== SPRR2G, Small proline-rich protein 2G, Homo sapiens ==

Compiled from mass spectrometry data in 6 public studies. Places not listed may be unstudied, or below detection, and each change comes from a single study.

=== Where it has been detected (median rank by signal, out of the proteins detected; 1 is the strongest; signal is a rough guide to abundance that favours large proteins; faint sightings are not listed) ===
epidermis of skin equivalent [#140 of 3700 (1 study)]
skin epidermis [#140 of 240 (1 study)]
epidermis [#550 of 1200 (2 studies, 200 to 900)]
head and neck squamous cell carcinoma tumor [#3500 of 9200 (1 study)]

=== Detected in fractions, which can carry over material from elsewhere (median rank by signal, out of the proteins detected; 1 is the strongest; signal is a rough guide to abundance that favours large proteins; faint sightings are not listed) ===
skin, amyloid fibril extract [#550 of 1900 (1 study)]